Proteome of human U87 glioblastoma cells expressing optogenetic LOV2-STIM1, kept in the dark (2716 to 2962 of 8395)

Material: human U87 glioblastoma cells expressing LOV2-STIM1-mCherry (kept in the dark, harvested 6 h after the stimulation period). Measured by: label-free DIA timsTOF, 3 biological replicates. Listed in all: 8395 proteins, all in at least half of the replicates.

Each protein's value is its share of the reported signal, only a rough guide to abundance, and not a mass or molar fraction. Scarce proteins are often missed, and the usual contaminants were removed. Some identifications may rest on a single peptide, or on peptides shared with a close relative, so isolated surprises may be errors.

WDR74: 63 ppm
PRKCI: 63 ppm
NAA20: 63 ppm
GTF2E1: 63 ppm
RPP38: 63 ppm
GNL3L: 63 ppm
DDX41: 63 ppm
SMAP2: 63 ppm
NDE1: 63 ppm
RAP2C: 63 ppm
MKRN2: 63 ppm
ORC5: 63 ppm
LAMTOR4: 63 ppm
XRCC1: 63 ppm
YTHDF2: 63 ppm
WDR75: 63 ppm
NDUFS6: 63 ppm
QNG1: 63 ppm
ABHD16A: 63 ppm
ARHGEF7: 63 ppm
NELFA: 63 ppm
NACC1: 63 ppm
EIF2AK4: 63 ppm
IKBKG: 63 ppm
HTRA2: 63 ppm
TSC22D2: 63 ppm
NCDN: 63 ppm
TM9SF1: 63 ppm
MYO5A: 63 ppm
CLIP1: 62 ppm
TREX1: 62 ppm
SLC30A1: 62 ppm
SMPD1: 62 ppm
PCYOX1L: 62 ppm
OSTF1: 62 ppm
GNAQ: 62 ppm
PIGU: 62 ppm
KIF2C: 62 ppm
GYS1: 62 ppm
GALNT12: 62 ppm
CDC73: 62 ppm
EPDR1: 62 ppm
CSTF1: 62 ppm
WNT5A: 62 ppm
UBA3: 62 ppm
NT5C2: 62 ppm
GLIPR1: 62 ppm
CUL3: 62 ppm
NRF1: 62 ppm
TRIP13: 62 ppm
NUP58: 62 ppm
WDR45: 62 ppm
KDSR: 62 ppm
CHMP6: 62 ppm
MNAT1: 62 ppm
GM2A: 62 ppm
THYN1: 62 ppm
YIPF4: 62 ppm
TSPYL1: 62 ppm
UBE3C: 62 ppm
IPO8: 62 ppm
RAB33B: 62 ppm
NCS1: 62 ppm
SH3BP4: 61 ppm
GOLIM4: 61 ppm
SCAMP2: 61 ppm
ASMTL: 61 ppm
CRELD2: 61 ppm
PUM1: 61 ppm
PPIL1: 61 ppm
CGGBP1: 61 ppm
NUP35: 61 ppm
PRNP: 61 ppm
POGZ: 61 ppm
CPT2: 61 ppm
TAPT1: 61 ppm
PIP5K1A: 61 ppm
ABLIM3: 61 ppm
UBLCP1: 61 ppm
GMPPA: 61 ppm
CASK: 61 ppm
NT5C: 61 ppm
NEDD4L: 61 ppm
PPFIA1: 61 ppm
PTCD1: 61 ppm
PPP3CB: 61 ppm
LARP4B: 61 ppm
SERINC3: 61 ppm
MED25: 61 ppm
RAB11FIP5: 61 ppm
DPY30: 61 ppm
ASCC3: 61 ppm
NDUFB9: 61 ppm
SERPINB8: 60 ppm
HS1BP3: 60 ppm
AARS2: 60 ppm
SHC1: 60 ppm
FAHD1: 60 ppm
MOV10: 60 ppm
COPS7A: 60 ppm
PBRM1: 60 ppm
STK39: 60 ppm
RHOT1: 60 ppm
ATG5: 60 ppm
SH3GLB2: 60 ppm
EXOC7: 60 ppm
EOGT: 60 ppm
NOL6: 60 ppm
ELMOD2: 60 ppm
CIAPIN1: 60 ppm
UBAC2: 60 ppm
EIF2B2: 59 ppm
SNRPB2: 59 ppm
ATP6V1D: 59 ppm
HGH1: 59 ppm
CCDC137: 59 ppm
PALS2: 59 ppm
TXNIP: 59 ppm
BACC1: 59 ppm
EXOC5: 59 ppm
PYCR1: 59 ppm
MRPL30: 59 ppm
IQGAP3: 59 ppm
ATG16L1: 59 ppm
PNO1: 59 ppm
VPS13C: 59 ppm
COPS7B: 59 ppm
PELO: 59 ppm
CHTOP: 59 ppm
GALNS: 59 ppm
IFRD2: 59 ppm
SMG8: 59 ppm
FERMT3: 59 ppm
IMP4: 59 ppm
RMND1: 59 ppm
RSL24D1: 59 ppm
CDV3: 59 ppm
GATAD2A: 59 ppm
DFFA: 59 ppm
RBBP5: 59 ppm
YIF1A: 59 ppm
SPECC1: 59 ppm
NFIC: 59 ppm
KLC2: 58 ppm
ACP5: 58 ppm
NELFE: 58 ppm
TUT7: 58 ppm
TMEM192: 58 ppm
EEA1: 58 ppm
WDR55: 58 ppm
MYO9B: 58 ppm
MAP4K4: 58 ppm
TACC1: 58 ppm
RIPK2: 58 ppm
RNF40: 58 ppm
RCL1: 58 ppm
AVL9: 58 ppm
NGDN: 58 ppm
SEPTIN8: 58 ppm
SLC12A2: 58 ppm
TIMMDC1: 58 ppm
COPS8: 58 ppm
SDAD1: 58 ppm
PGM2: 58 ppm
TNPO2: 58 ppm
NDUFAF4: 58 ppm
STX10: 58 ppm
PDIA5: 58 ppm
MAIP1: 58 ppm
PRCC: 58 ppm
AKR1B10: 58 ppm
TRMT5: 58 ppm
TBC1D13: 58 ppm
GOLGB1: 58 ppm
CTR9: 58 ppm
SLC4A7: 58 ppm
POLR2E: 58 ppm
HPF1: 58 ppm
LOX: 58 ppm
TIMP1: 58 ppm
ANKFY1: 58 ppm
STARD3NL: 58 ppm
GOLGA4: 58 ppm
BICD2: 57 ppm
H1-1: 57 ppm
CHLSN: 57 ppm
USP48: 57 ppm
CCDC25: 57 ppm
ARSB: 57 ppm
MYL1: 57 ppm
SYTL2: 57 ppm
DSG2: 57 ppm
UBAP1: 57 ppm
GTF3C3: 57 ppm
SEL1L: 57 ppm
UBE2Z: 57 ppm
PYCR3: 57 ppm
UTP6: 57 ppm
CD46: 57 ppm
WFS1: 57 ppm
DCAF7: 57 ppm
RPA2: 57 ppm
LAMA4: 57 ppm
CFAP20: 57 ppm
CCDC71: 57 ppm
AHCTF1: 57 ppm
MLYCD: 57 ppm
TMEM106B: 57 ppm
PTRH1: 57 ppm
TGFB1I1: 57 ppm
DPP9: 57 ppm
PRMT3: 57 ppm
DHX29: 57 ppm
RPA3: 57 ppm
COMMD3: 57 ppm
CLU: 57 ppm
PLA2G15: 57 ppm
MRPS21: 57 ppm
PLRG1: 57 ppm
MSRA: 57 ppm
UPP1: 57 ppm
MAN1A2: 57 ppm
GNE: 56 ppm
EMC9: 56 ppm
WASF2: 56 ppm
NT5C3A: 56 ppm
PHPT1: 56 ppm
EXOSC8: 56 ppm
NLN: 56 ppm
STEEP1: 56 ppm
POLR2A: 56 ppm
CHAF1B: 56 ppm
NTMT1: 56 ppm
HLTF: 56 ppm
DHODH: 56 ppm
ENSA: 56 ppm
ISOC1: 56 ppm
IFT25: 56 ppm
CTSC: 56 ppm
SMTN: 56 ppm
MTOR: 56 ppm
AURKB: 56 ppm
LEMD3: 56 ppm
UBE2S: 56 ppm
TTC27: 56 ppm
MAP3K11: 56 ppm
IFI35: 56 ppm